**Trypanosoma brucei retrotransposon hotspot (RHS) protein 1 (Tb927.5.295b)**

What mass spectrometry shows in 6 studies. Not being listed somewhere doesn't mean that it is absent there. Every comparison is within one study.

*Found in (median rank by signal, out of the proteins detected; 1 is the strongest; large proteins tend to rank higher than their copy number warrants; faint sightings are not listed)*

  bloodstream form: rank 590 of 3900 (1 study)
  cultured cells: rank 590 of 3200 (4 studies, 500 to 670)

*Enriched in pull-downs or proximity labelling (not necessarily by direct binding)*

  anti-GFP pull-downs from cryomilled Trypanosoma brucei cells | TbVPS23 pull-down vs untagged control pull-down | 3.2× (n=2)